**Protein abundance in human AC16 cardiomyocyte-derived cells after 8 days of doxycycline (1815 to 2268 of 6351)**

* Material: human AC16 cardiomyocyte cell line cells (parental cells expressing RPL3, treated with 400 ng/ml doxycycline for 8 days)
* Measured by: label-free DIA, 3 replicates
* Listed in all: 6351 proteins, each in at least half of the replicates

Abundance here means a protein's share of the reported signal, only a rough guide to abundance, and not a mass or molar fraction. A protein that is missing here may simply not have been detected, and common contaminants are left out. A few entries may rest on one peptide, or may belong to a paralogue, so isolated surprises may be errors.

Rank	Gene	Amount (ppm)
1815	CPSF3	95
1816	ELOVL1	95
1817	GNL3	95
1818	LSM14B	95
1819	VPS52	95
1820	NHP2	95
1821	ACAD9	94
1822	AAMP	94
1823	SH3GLB1	94
1824	NCLN	94
1825	TMEM65	94
1826	YTHDF2	94
1827	CTPS2	94
1828	TJP2	94
1829	RAD21	94
1830	NOC3L	94
1831	ECH1	94
1832	BMP8A/BMP8B	94
1833	DERA	94
1834	MCRIP1	93
1835	NFYB	93
1836	NCKAP1	93
1837	VKORC1	93
1838	TPP2	93
1839	NAA10	93
1840	UROD	92
1841	ATP6V0D1	92
1842	MARCKSL1	92
1843	CHLSN	92
1844	TBRG4	92
1845	TRIR	92
1846	SDF4	92
1847	TRIM16	92
1848	UBTF	92
1849	SLC35B2	91
1850	GNPDA1	91
1851	TMEM214	91
1852	RBM12	91
1853	PAPSS1	91
1854	GBA1	91
1855	SKIC8	91
1856	SOD2	91
1857	GNB4	91
1858	OGFOD1	91
1859	GSTT2/GSTT2B	91
1860	SQSTM1	91
1861	HCCS	91
1862	PSMD10	91
1863	GATAD2B	91
1864	ADAM9	91
1865	PAXBP1	91
1866	GOLPH3	91
1867	DPP3	90
1868	NUP133	90
1869	PPP2R5E	90
1870	RAVER1	90
1871	NUP98	90
1872	GPS1	90
1873	RDH11	90
1874	CD81	90
1875	GALK1	90
1876	NENF	90
1877	PPT1	90
1878	STX12	90
1879	EXOSC8	90
1880	USP16	90
1881	EXOSC6	90
1882	UBE2G1	89
1883	HMOX1	89
1884	MTX1	89
1885	UBXN4	89
1886	HSD17B12	89
1887	PMPCB	89
1888	PNP	89
1889	ROCK1	89
1890	EML4	89
1891	HRAS	89
1892	EXOSC5	89
1893	CNN1	89
1894	RRP9	89
1895	NDUFB6	89
1896	YAP1	89
1897	CCDC50	89
1898	UCHL5	89
1899	AAAS	89
1900	YIF1A	88
1901	IWS1	88
1902	HCFC1	88
1903	PGP	88
1904	SAMHD1	88
1905	ERG28	88
1906	CFAP20	88
1907	PRPF38A	88
1908	PPP1R14B	88
1909	ILKAP	88
1910	NDUFV1	88
1911	PELO	88
1912	PAF1	88
1913	SUMF2	88
1914	STAT3	88
1915	NIPBL	88
1916	KIF23	88
1917	MAVS	88
1918	ZC3H14	87
1919	UQCRQ	87
1920	SMTN	87
1921	RER1	87
1922	GFUS	87
1923	MAP1LC3A	87
1924	TBCE	87
1925	PYCR2	87
1926	TMEM263	87
1927	LYPLA2	87
1928	AXL	87
1929	THOC2	87
1930	MCMBP	87
1931	NSUN2	86
1932	RAB3GAP2	86
1933	KANK2	86
1934	ITGAV	86
1935	PMPCA	86
1936	SCARB2	86
1937	RPIA	86
1938	BPNT1	86
1939	LSM14A	86
1940	ANAPC7	86
1941	FTSJ3	86
1942	ARFGAP3	86
1943	ANXA13	86
1944	COL5A2	86
1945	SLC25A10	86
1946	MEAK7	86
1947	MKI67	86
1948	ECI1	86
1949	DAB2	86
1950	NXF1	86
1951	ETHE1	86
1952	ECPAS	86
1953	PTPN11	86
1954	MOB3A	86
1955	SCCPDH	86
1956	TGOLN2	85
1957	MXRA7	85
1958	ALDH1L2	85
1959	TOM1	85
1960	PCNP	85
1961	GGCT	85
1962	C1orf198	85
1963	PRPS2	85
1964	GTF2F1	85
1965	PPM1F	85
1966	PPA2	85
1967	FZD2	85
1968	SNTB2	85
1969	UTP4	85
1970	MSMO1	84
1971	CRYBG1	84
1972	SLC29A1	84
1973	MAP2K1	84
1974	WDR5	84
1975	KIF2C	84
1976	HS1BP3	84
1977	DST	84
1978	CMAS	84
1979	ZNRD2	84
1980	UBA6	84
1981	SUPT6H	84
1982	ECI2	84
1983	SCAMP4	84
1984	PRKAR2A	84
1985	SDC1	84
1986	TMEM258	84
1987	FAM114A1	84
1988	XPOT	84
1989	USP39	83
1990	SMARCC2	83
1991	HCFC2	83
1992	PPIF	83
1993	LEMD2	83
1994	CHTOP	83
1995	SLC16A1	83
1996	CTBP2	83
1997	OXSR1	83
1998	POFUT1	83
1999	YLPM1	83
2000	SUPT5H	83
2001	ARMCX3	83
2002	NPTN	83
2003	MAP3K20	83
2004	NIPSNAP1	83
2005	SEPTIN10	83
2006	USP13	82
2007	HBS1L	82
2008	NDUFA13	82
2009	ATP2A3	82
2010	L1CAM	82
2011	PPP6R3	82
2012	POLR2C	82
2013	TMED5	82
2014	PYM1	82
2015	SLC4A1AP	82
2016	CLASP1	82
2017	CUL2	82
2018	SH3BP4	82
2019	HDAC2	82
2020	PPP1R2	82
2021	KLC4	82
2022	HMGA2	82
2023	PBXIP1	81
2024	PFDN1	81
2025	PHF6	81
2026	STAU2	81
2027	SRSF5	81
2028	PTRH2	81
2029	RWDD1	81
2030	TNKS1BP1	81
2031	EMC2	81
2032	CCDC6	81
2033	SLC35A4	81
2034	FAM120A	81
2035	PUM3	81
2036	ENG	81
2037	PMVK	81
2038	OCC1	81
2039	MEA1	81
2040	FKBP5	81
2041	KIF4A	81
2042	CDC42EP1	81
2043	RPL7L1	80
2044	GOLGA3	80
2045	DNM1L	80
2046	NOP16	80
2047	ANXA4	80
2048	TRIP13	80
2049	SART1	80
2050	PFDN4	80
2051	ROCK2	80
2052	TSG101	80
2053	AURKA	80
2054	PTGES2	80
2055	TOR1AIP2	80
2056	PAWR	80
2057	NOL11	80
2058	PCOLCE	80
2059	MRM3	80
2060	NOP10	80
2061	CEP104	80
2062	HIBADH	80
2063	MAGOH	79
2064	LZIC	79
2065	NDRG3	79
2066	ARMC1	79
2067	EXOSC2	79
2068	XPO6	79
2069	PRPF40A	79
2070	LSM12	79
2071	MRPS34	79
2072	CSTF3	79
2073	GNG5	79
2074	ATP5MF	79
2075	COPS6	79
2076	CASK	79
2077	UQCRFS1	79
2078	VASN	79
2079	LSS	79
2080	LANCL1	79
2081	LARP4B	79
2082	AGPS	79
2083	SLC12A9	78
2084	CETN2	78
2085	RNMT	78
2086	UCHL3	78
2087	PPIL4	78
2088	LSM1	78
2089	C19orf53	78
2090	NUP37	78
2091	EXOSC1	78
2092	MMP14	78
2093	RNF20	77
2094	CIP2A	77
2095	PSME3IP1	77
2096	SPART	77
2097	RAB35	77
2098	RPRD1B	77
2099	LAMTOR2	77
2100	GTF2A2	77
2101	MRPL44	77
2102	BCAT2	77
2103	PPP1R11	77
2104	BCAS2	77
2105	PVR	77
2106	ERC1	77
2107	NUP43	77
2108	ATP5MJ	77
2109	GINS2	77
2110	NUP35	76
2111	HTATSF1	76
2112	DNAJC10	76
2113	PPAT	76
2114	XRCC1	76
2115	NDUFS8	76
2116	NDUFA9	76
2117	CHMP2A	76
2118	HGH1	76
2119	LGALS3BP	76
2120	POLE3	76
2121	FAM98B	76
2122	PRKAG1	76
2123	HINT2	76
2124	COPS7B	75
2125	HMOX2	75
2126	ARF6	75
2127	DNAJB4	75
2128	UBR4	75
2129	RBM28	75
2130	NOSIP	75
2131	CKS1B	75
2132	NUBP2	75
2133	FUNDC2	75
2134	MRPL47	75
2135	CCDC124	75
2136	SMCHD1	75
2137	LUC7L	75
2138	RO60	75
2139	TBL3	75
2140	LUC7L3	75
2141	CYBRD1	75
2142	AFAP1	75
2143	SLAIN2	74
2144	ATP6V1H	74
2145	ANXA8	74
2146	SNRPC	74
2147	PLPBP	74
2148	PPP3R1	74
2149	ORMDL2	74
2150	LAMTOR5	74
2151	SEC24B	74
2152	TJP1	74
2153	IQGAP3	74
2154	SERF2	74
2155	TBL2	74
2156	PRNP	74
2157	RALA	74
2158	VPS4A	74
2159	MTAP	74
2160	RRAS2	74
2161	LMF2	74
2162	DCTD	74
2163	GPNMB	73
2164	MDC1	73
2165	HSPA13	73
2166	LUZP1	73
2167	PXN	73
2168	EGFR	73
2169	SYNE2	73
2170	CHAMP1	73
2171	DDX24	73
2172	TAPBP	73
2173	AP2A2	73
2174	MMGT1	73
2175	LACTB	73
2176	MRPL11	73
2177	SCYL1	73
2178	LPP	73
2179	ASF1B	73
2180	PPP4C	73
2181	DDX54	72
2182	MAP2K3	72
2183	LARP4	72
2184	AP2S1	72
2185	PLBD2	72
2186	COX17	72
2187	PCK2	72
2188	IARS2	72
2189	IDH3B	72
2190	PTBP3	72
2191	PDS5A	72
2192	RAB3GAP1	72
2193	CEP170	72
2194	CARM1	72
2195	TPMT	72
2196	FIP1L1	72
2197	WASF2	72
2198	PPID	72
2199	RP2	72
2200	HELLS	71
2201	NUP160	71
2202	DNAJB2	71
2203	TSR1	71
2204	NELFB	71
2205	TRA2A	71
2206	RAP2C	71
2207	DAG1	71
2208	TOR1A	71
2209	TNPO3	71
2210	FITM2	71
2211	PNO1	71
2212	RBM22	71
2213	SPTLC1	71
2214	GSTK1	71
2215	WDR82	71
2216	TRMT10C	71
2217	PRAF2	71
2218	AAR2	71
2219	WDFY1	71
2220	SERPINB8	71
2221	GNE	71
2222	RAB5B	71
2223	GEMIN5	71
2224	PPP2R5D	71
2225	ZNF687	71
2226	ALKBH5	71
2227	GCSH	70
2228	SAP30BP	70
2229	THOC1	70
2230	MOV10	70
2231	PPFIBP1	70
2232	SDF2L1	70
2233	SMNDC1	70
2234	CD99	70
2235	MPHOSPH10	70
2236	DRG2	70
2237	HYPK	70
2238	ZMYM3	70
2239	YES1	70
2240	TRIM25	70
2241	PRIM2	70
2242	DCK	70
2243	RAB22A	70
2244	PRRC2A	70
2245	ALDH1B1	70
2246	CSNK1A1	69
2247	NCBP2	69
2248	CHMP3	69
2249	MAN2A1	69
2250	DOCK7	69
2251	SFT2D2	69
2252	F3	69
2253	NUP54	69
2254	IMP4	69
2255	ISY1	69
2256	SEC62	69
2257	ACOX1	69
2258	PREP	69
2259	HDGFL2	69
2260	DNAJC11	69
2261	UFL1	68
2262	POLR2G	68
2263	SPC24	68
2264	DDX56	68
2265	WNK1	68
2266	ABCA2	68
2267	NHLRC2	68
2268	ELP1	68